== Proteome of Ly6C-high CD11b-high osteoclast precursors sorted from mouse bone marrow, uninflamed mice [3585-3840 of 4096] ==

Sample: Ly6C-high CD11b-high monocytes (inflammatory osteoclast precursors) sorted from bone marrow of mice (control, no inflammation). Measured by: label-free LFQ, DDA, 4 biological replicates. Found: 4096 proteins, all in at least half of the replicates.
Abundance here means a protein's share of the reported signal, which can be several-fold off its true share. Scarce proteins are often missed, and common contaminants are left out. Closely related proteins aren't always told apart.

• Sorting nexin-17 (Snx17); 6 ppm
• Nischarin (Nisch); 6 ppm
• Peptide-N(4)-(N-acetyl-beta-glucosaminyl)asparagine amidase (Ngly1); 6 ppm
• Prostaglandin reductase-3 (Ptgr3); 6 ppm
• Glutathione S-transferase LANCL1 (Lancl1); 6 ppm
• Bridge-like lipid transfer protein family member 1 (Bltp1); 6 ppm
• Purine nucleoside phosphorylase (Pnp2); 6 ppm
• NADH dehydrogenase [ubiquinone] 1 alpha subcomplex assembly factor 2 (Ndufaf2); 5.9 ppm
• Proton-coupled zinc antiporter SLC30A5 (Slc30a5); 5.9 ppm
• Arrestin domain-containing protein 1 (Arrdc1); 5.9 ppm
• Methionine-R-sulfoxide reductase B1 (Msrb1); 5.9 ppm
• Tubulin-specific chaperone C (Tbcc); 5.9 ppm
• Ribosomal RNA-processing protein 7 homolog A (Rrp7a); 5.9 ppm
• Large ribosomal subunit protein uL24m (Mrpl24); 5.9 ppm
• Serine/threonine-protein kinase PLK1 (Plk1); 5.9 ppm
• Mitogen-activated protein kinase kinase kinase 5 (Map3k5); 5.9 ppm
• Elongator complex protein 2 (Elp2); 5.9 ppm
• TSC22 domain family protein 4 (Tsc22d4); 5.9 ppm
• Methyl-CpG-binding protein 2 (Mecp2); 5.9 ppm
• Lysine-specific demethylase 9 (Rsbn1); 5.8 ppm
• Syntaxin-3 (Stx3); 5.8 ppm
• Zinc finger protein 825 (Zfp825); 5.8 ppm
• TNF receptor-associated factor 2 (Traf2); 5.8 ppm
• Molybdenum cofactor biosynthesis protein 1 (Mocs1); 5.8 ppm
• Zinc finger CCCH domain-containing protein 13 (Zc3h13); 5.8 ppm
• ADP-ribosylation factor-like protein 6-interacting protein 1 (Arl6ip1); 5.8 ppm
• Bromodomain-containing protein 8 (Brd8); 5.8 ppm
• Ceroid-lipofuscinosis, neuronal 6 (Cln6); 5.8 ppm
• Large ribosomal subunit protein uL16m (Mrpl16); 5.8 ppm
• Iron-sulfur cluster assembly enzyme ISCU (Iscu); 5.8 ppm
• ETS-related transcription factor Elf-4 (Elf4); 5.7 ppm
• Cerebral cavernous malformations protein 2 homolog (Ccm2); 5.7 ppm
• Protein FAM114A2 (Fam114a2); 5.7 ppm
• Histone H3-like centromeric protein A (Cenpa); 5.7 ppm
• Chromatin accessibility complex protein 1 (Chrac1); 5.7 ppm
• 6-phosphofructo-2-kinase/fructose-2,6-bisphosphatase 4 (Pfkfb4); 5.7 ppm
• CWF19-like protein 1 (Cwf19l1); 5.7 ppm
• ER membrane protein complex subunit 4 (Emc4); 5.7 ppm
• Intercellular adhesion molecule 1 (Icam1); 5.7 ppm
• Cdc42 effector protein 4 (Cdc42ep4); 5.7 ppm
• AN1-type zinc finger protein 2B (Zfand2b); 5.6 ppm
• Toll-like receptor 8 (Tlr8); 5.6 ppm
• Calcium uniporter regulatory subunit MCUb, mitochondrial (Mcub); 5.6 ppm
• eEF1A lysine and N-terminal methyltransferase (Mettl13); 5.6 ppm
• Armadillo repeat-containing protein 6 (Armc6); 5.6 ppm
• Mediator of RNA polymerase II transcription subunit 16 (Med16); 5.6 ppm
• CX3C chemokine receptor 1 (Cx3cr1); 5.6 ppm
• Intermembrane lipid transfer protein VPS13A (Vps13a); 5.6 ppm
• BMP-2-inducible protein kinase (Bmp2k); 5.6 ppm
• Decreased expression in renal and prostate cancer protein (Derpc); 5.6 ppm
• Calcium/calmodulin-dependent protein kinase type 1 (Camk1); 5.6 ppm
• Retinoic acid receptor RXR-beta (Rxrb); 5.6 ppm
• DNA replication complex GINS protein SLD5 (Gins4); 5.6 ppm
• tRNA (adenine(58)-N(1))-methyltransferase catalytic subunit TRMT61A (Trmt61a); 5.6 ppm
• Protein phosphatase 1F (Ppm1f); 5.6 ppm
• Lipoprotein lipase (Lpl); 5.6 ppm
• Microtubule-associated protein 1 light chain 3 beta (Map1lc3b/Map1lc3a); 5.6 ppm
• Ribosome biogenesis protein SLX9 homolog (Slx9); 5.6 ppm
• FAS-associated death domain protein (Fadd); 5.6 ppm
• ADP-ribose pyrophosphatase, mitochondrial (Nudt9); 5.6 ppm
• Serine/threonine-protein phosphatase PGAM5, mitochondrial (Pgam5); 5.6 ppm
• N-acylneuraminate-9-phosphatase (Nanp); 5.6 ppm
• SH2/SH3 adapter protein Nck1 (Nck1); 5.5 ppm
• Protein deacetylase HDAC6 (Hdac6); 5.5 ppm
• Dual adapter for phosphotyrosine and 3-phosphotyrosine and 3-phosphoinositide (Dapp1); 5.5 ppm
• Src-like-adapter (Sla); 5.5 ppm
• E3 ubiquitin-protein ligase NEDD4-like (Nedd4l); 5.5 ppm
• UV radiation resistance-associated protein (Uvrag); 5.5 ppm
• Thyroid hormone receptor interactor 11 (Trip11); 5.5 ppm
• 3-oxoacyl-[acyl-carrier-protein] reductase (Cbr4); 5.5 ppm
• Nucleoside diphosphate kinase 3 (Nme3); 5.5 ppm
• Haloacid dehalogenase-like hydrolase domain-containing 5 (Hdhd5); 5.5 ppm
• Copine-2 (Cpne2); 5.5 ppm
• Katanin p60 ATPase-containing subunit A1 (Katna1); 5.5 ppm
• Sphingomyelin phosphodiesterase 2 (Smpd2); 5.5 ppm
• Thiosulfate sulfurtransferase (Tst); 5.4 ppm
• Synergin gamma (Synrg); 5.4 ppm
• Mediator of RNA polymerase II transcription subunit 12 (Med12); 5.4 ppm
• E3 ubiquitin-protein ligase TRIM56 (Trim56); 5.4 ppm
• Phosphatidylinositol 4-phosphate 3-kinase C2 domain-containing subunit alpha (Pik3c2a); 5.4 ppm
• Transcription regulator protein BACH1 (Bach1); 5.4 ppm
• Endoplasmic reticulum junction formation protein lunapark (Lnpk); 5.4 ppm
• Poly(ADP-ribose) glycohydrolase (Parg); 5.4 ppm
• EKC/KEOPS complex subunit Tp53rkb (Tp53rkb); 5.3 ppm
• Protein yippee-like 5 (Ypel5); 5.3 ppm
• Torsin-1A (Tor1a); 5.3 ppm
• Conserved oligomeric Golgi complex subunit 1 (Cog1); 5.3 ppm
• Nonsense-mediated mRNA decay factor SMG9 (Smg9); 5.3 ppm
• PDZ domain-containing protein GIPC1 (Gipc1); 5.3 ppm
• ATP-dependent DNA helicase DDX31 (Ddx31); 5.3 ppm
• Sphingosine kinase 2 (Sphk2); 5.3 ppm
• Asparagine synthetase [glutamine-hydrolyzing] (Asns); 5.2 ppm
• BLOC-2 complex member HPS6 (Hps6); 5.2 ppm
• ATP-dependent RNA helicase DDX50 (Ddx50); 5.2 ppm
• Neuroblastoma amplified sequence (Nbas); 5.2 ppm
• Cleavage and polyadenylation specificity factor subunit 4 (Cpsf4); 5.2 ppm
• Guanidinoacetate N-methyltransferase (Gamt); 5.2 ppm
• Syntaxin-6 (Stx6); 5.2 ppm
• Dual specificity mitogen-activated protein kinase kinase 6 (Map2k6); 5.2 ppm
• Ragulator complex protein LAMTOR2 (Lamtor2); 5.2 ppm
• Maleylacetoacetate isomerase (Gstz1); 5.2 ppm
• Histone-lysine N-methyltransferase KMT5C (Kmt5c); 5.2 ppm
• Cytochrome c oxidase assembly protein COX20, mitochondrial (Cox20); 5.2 ppm
• Endoplasmic reticulum-Golgi intermediate compartment protein 1 (Ergic1); 5.1 ppm
• Transforming growth factor-beta receptor-associated protein 1 (Tgfbrap1); 5.1 ppm
• Kinetochore protein NDC80 homolog (Ndc80); 5.1 ppm
• Transferrin receptor protein 1 (Tfrc); 5.1 ppm
• Probable ATP-dependent RNA helicase DDX52 (Ddx52); 5.1 ppm
• Serine/threonine-protein kinase A-Raf (Araf); 5.1 ppm
• POU domain, class 2, transcription factor 2 (Pou2f2); 5.1 ppm
• m7GpppN-mRNA hydrolase (Dcp2); 5.1 ppm
• Rho GTPase-activating protein 18 (Arhgap18); 5.1 ppm
• Amine oxidase [flavin-containing] A (Maoa); 5.1 ppm
• Thioredoxin-related transmembrane protein 2 (Tmx2); 5 ppm
• Inactive C-alpha-formylglycine-generating enzyme 2 (Sumf2); 5 ppm
• Very-long-chain (3R)-3-hydroxyacyl-CoA dehydratase 3 (Hacd3); 5 ppm
• Myoferlin (Myof); 5 ppm
• Pleckstrin homology domain-containing family A member 2 (Plekha2); 5 ppm
• Multiple inositol polyphosphate phosphatase 1 (Minpp1); 5 ppm
• Large ribosomal subunit protein uL23m (Mrpl23); 5 ppm
• Protein O-glucosyltransferase 3 (Poglut3); 4.9 ppm
• Girdin (Ccdc88a); 4.9 ppm
• Quinone oxidoreductase-like protein 2 (Cryzl2); 4.9 ppm
• Splicing factor Cactin (Cactin); 4.9 ppm
• Bromodomain adjacent to zinc finger domain protein 2A (Baz2a); 4.9 ppm
• Caspase-9 (Casp9); 4.9 ppm
• von Willebrand factor A domain-containing protein 8 (Vwa8); 4.9 ppm
• cAMP-dependent protein kinase catalytic subunit PRKX (Prkx); 4.9 ppm
• Transmembrane protein 11, mitochondrial (Tmem11); 4.8 ppm
• Ankyrin repeat domain-containing protein 17 (Ankrd17); 4.8 ppm
• General transcription factor IIE subunit 2 (Gtf2e2); 4.8 ppm
• TATA-box binding protein associated factor 4 (Taf4); 4.8 ppm
• Large ribosomal subunit protein mL55 (Mrpl55); 4.8 ppm
• Oxysterol-binding protein-related protein 1 (Osbpl1a); 4.8 ppm
• Protein THEM6 (Them6); 4.8 ppm
• 3'-5' exoribonuclease HELZ2 (Helz2); 4.8 ppm
• Derlin-1 (Derl1); 4.8 ppm
• Mitochondrial intermediate peptidase (Mipep); 4.8 ppm
• GPI inositol-deacylase (Pgap1); 4.8 ppm
• Serine/threonine-protein phosphatase 4 regulatory subunit 3B (Ppp4r3b); 4.8 ppm
• Guanine nucleotide exchange factor VAV2 (Vav2); 4.8 ppm
• EKC/KEOPS complex subunit Tprkb (Tprkb); 4.8 ppm
• 5-formyltetrahydrofolate cyclo-ligase (Mthfs); 4.8 ppm
• Pseudouridylate synthase 1 homolog (Pus1); 4.8 ppm
• Target of EGR1 protein 1 (Toe1); 4.7 ppm
• UDP-GlcNAc:betaGal beta-1,3-N-acetylglucosaminyltransferase 8 (B3gnt8); 4.7 ppm
• Protein odr-4 homolog (Odr4); 4.7 ppm
• Chitobiosyldiphosphodolichol beta-mannosyltransferase (Alg1); 4.7 ppm
• Alpha-(1,6)-fucosyltransferase (Fut8); 4.7 ppm
• Peptidyl-prolyl cis-trans isomerase G (Ppig); 4.7 ppm
• H-2 class I histocompatibility antigen, D-37 alpha chain (H2-T23); 4.7 ppm
• BLOC-1-related complex subunit 5 (Borcs5); 4.6 ppm
• Vacuolar protein sorting-associated protein 16 homolog (Vps16); 4.6 ppm
• Transcription factor E3 (Tfe3); 4.6 ppm
• Transmembrane protein 256 (Tmem256); 4.6 ppm
• NF-kappa-B inhibitor-interacting Ras-like protein 2 (Nkiras2); 4.6 ppm
• Nucleoside diphosphate kinase, mitochondrial (Nme4); 4.6 ppm
• Round spermatid basic protein 1-like (Rsbn1l); 4.6 ppm
• RAC-beta serine/threonine-protein kinase (Akt2); 4.6 ppm
• Kinectin (Ktn1); 4.6 ppm
• G patch domain-containing protein 11 (Gpatch11); 4.6 ppm
• Coiled-coil and C2 domain-containing protein 1A (Cc2d1a); 4.5 ppm
• Nuclease EXOG, mitochondrial (Exog); 4.5 ppm
• Carbonic anhydrase 2 (Ca2); 4.5 ppm
• Zinc finger CCCH type containing 7 A (Zc3h7a); 4.5 ppm
• RNA N(6)-adenosine-methyltransferase METTL16 (Mettl16); 4.5 ppm
• Phosphatidylserine lipase ABHD16A (Abhd16a); 4.5 ppm
• Small ribosomal subunit protein uS7m (Mrps7); 4.5 ppm
• Ribosome biogenesis protein NSA2 homolog (Nsa2); 4.5 ppm
• Anaphase-promoting complex subunit CDC26 (Cdc26); 4.5 ppm
• Transcription initiation factor TFIID subunit 5 (Taf5); 4.5 ppm
• Mitogen-activated protein kinase kinase kinase 6 (Map3k6); 4.4 ppm
• Inositol 1,4,5-trisphosphate receptor-interacting protein (Itprip); 4.4 ppm
• Large ribosomal subunit protein uL4m (Mrpl4); 4.4 ppm
• Iron-responsive element-binding protein 2 (Ireb2); 4.4 ppm
• RNA polymerase II-associated protein 3 (Rpap3); 4.4 ppm
• Dual specificity tyrosine-phosphorylation-regulated kinase 1A (Dyrk1a); 4.4 ppm
• E3 ubiquitin-protein ligase TRIM65 (Trim65); 4.4 ppm
• V-type proton ATPase subunit S1 (Atp6ap1); 4.4 ppm
• Tyrosine-protein phosphatase non-receptor type substrate 1 (Sirpb1a); 4.4 ppm
• Small ribosomal subunit protein mS39 (Ptcd3); 4.4 ppm
• Tripartite motif-containing protein 30A (Trim30a); 4.3 ppm
• TGF-beta-activated kinase 1 and MAP3K7-binding protein 2 (Tab2); 4.3 ppm
• mRNA-capping enzyme (Rngtt); 4.3 ppm
• Protein EFR3 homolog A (Efr3a); 4.3 ppm
• Interleukin-17 receptor A (Il17ra); 4.2 ppm
• Presenilin-1 (Psen1); 4.2 ppm
• Zinc finger matrin-type protein 2 (Zmat2); 4.2 ppm
• RAB11-binding protein RELCH (Relch); 4.2 ppm
• Phosphatidylinositol 4-phosphate 5-kinase type-1 gamma (Pip5k1c); 4.2 ppm
• Ribosome-recycling factor, mitochondrial (Mrrf); 4.2 ppm
• Protein farnesyltransferase/geranylgeranyltransferase type-1 subunit alpha (Fnta); 4.2 ppm
• ATP-dependent translocase ABCB1 (Abcb1b); 4.2 ppm
• Glycogen [starch] synthase, muscle (Gys1); 4.2 ppm
• Transmembrane protein 263 (Tmem263); 4.2 ppm
• Transforming acidic coiled-coil-containing protein 1 (Tacc1); 4.2 ppm
• Tetratricopeptide repeat protein 7A (Ttc7a); 4.2 ppm
• Alpha-actinin-1 (Actn1); 4.2 ppm
• Maestro heat-like repeat-containing protein family member 1 (Mroh1); 4.2 ppm
• NAD(P)H oxidoreductase RTN4IP1, mitochondrial (Rtn4ip1); 4.1 ppm
• Glucocorticoid modulatory element-binding protein 2 (Gmeb2); 4.1 ppm
• Signal peptide peptidase-like 2A (Sppl2a); 4.1 ppm
• DnaJ homolog subfamily C member 5 (Dnajc5); 4.1 ppm
• PAN2-PAN3 deadenylation complex catalytic subunit Pan2 (Pan2); 4.1 ppm
• Myotubularin (Mtm1); 4.1 ppm
• Retinol dehydrogenase 12 (Rdh12); 4.1 ppm
• Chromosome transmission fidelity protein 18 homolog (Chtf18); 4.1 ppm
• Brefeldin A-inhibited guanine nucleotide-exchange protein 2 (Arfgef2); 4.1 ppm
• Cytoplasmic tRNA 2-thiolation protein 1 (Ctu1); 4.1 ppm
• ATP-dependent RNA helicase DDX24 (Ddx24); 4.1 ppm
• Mothers against decapentaplegic homolog 4 (Smad4); 4.1 ppm
• TIMELESS-interacting protein (Tipin); 4.1 ppm
• Telomeric repeat-binding factor 2-interacting protein 1 (Terf2ip); 4 ppm
• Zinc finger protein 217 (Zfp217); 4 ppm
• Ubiquitin-like protein 3 (Ubl3); 4 ppm
• Cyclin-Y (Ccny); 4 ppm
• Transcription factor Dp-1 (Tfdp1); 4 ppm
• NCK-interacting protein with SH3 domain (Nckipsd); 4 ppm
• Interferon regulatory factor 7 (Irf7); 4 ppm
• Inhibitor of Bruton tyrosine kinase (Ibtk); 4 ppm
• Rap guanine nucleotide exchange factor 2 (Rapgef2); 4 ppm
• Germinal-center associated nuclear protein (Mcm3ap); 4 ppm
• MAU2 chromatid cohesion factor homolog (Mau2); 4 ppm
• COX assembly mitochondrial protein 2 homolog (Cmc2); 3.9 ppm
• U3 small nucleolar RNA-associated protein 15 homolog (Utp15); 3.9 ppm
• RNA-binding protein 47 (Rbm47); 3.9 ppm
• Glucoside xylosyltransferase 1 (Gxylt1); 3.9 ppm
• ATPase family AAA domain-containing protein 5 (Atad5); 3.9 ppm
• Vam6/Vps39-like protein (Vps39); 3.9 ppm
• Meiosis regulator and mRNA stability factor 1 (Marf1); 3.9 ppm
• Vacuolar protein sorting-associated protein 8 homolog (Vps8); 3.9 ppm
• TBC domain-containing protein kinase-like protein (Tbck); 3.9 ppm
• Coiled-coil domain-containing protein 43 (Ccdc43); 3.9 ppm
• DNA-directed RNA polymerase II subunit RPB7 (Polr2g); 3.9 ppm
• Histone deacetylase 3 (Hdac3); 3.9 ppm
• Ig gamma-1 chain C region, membrane-bound form (Ighg1); 3.9 ppm
• Phosphatidylinositol-3,5-bisphosphate 3-phosphatase MTMR14 (Mtmr14); 3.9 ppm
• C2 domain-containing protein 5 (C2cd5); 3.8 ppm
• Acetyl-coenzyme A transporter 1 (Slc33a1); 3.8 ppm
• Polyadenylate-binding protein-interacting protein 1 (Paip1); 3.8 ppm
• Plasma alpha-L-fucosidase (Fuca2); 3.8 ppm
• Alpha-L-iduronidase (Idua); 3.8 ppm
• ATP-binding cassette sub-family A member 7 (Abca7); 3.8 ppm
• Anillin (Anln); 3.8 ppm
• Motile sperm domain-containing protein 3 (Mospd3); 3.8 ppm
• Large ribosomal subunit protein bL28m (Mrpl28); 3.8 ppm
• Sorting nexin-30 (Snx30); 3.8 ppm
• HAUS augmin-like complex subunit 5 (Haus5); 3.8 ppm
• Derlin-2 (Derl2); 3.8 ppm
• Phosphofurin acidic cluster sorting protein 2 (Pacs2); 3.7 ppm
• AP-4 complex subunit epsilon-1 (Ap4e1); 3.7 ppm
• Importin-8 (Ipo8); 3.7 ppm
• Arf-GAP with GTPase, ANK repeat and PH domain-containing protein 3 (Agap3); 3.7 ppm
• WD repeat-containing protein 75 (Wdr75); 3.7 ppm
• Conserved oligomeric Golgi complex subunit 8 (Cog8); 3.7 ppm
• WW domain-binding protein 4 (Wbp4); 3.7 ppm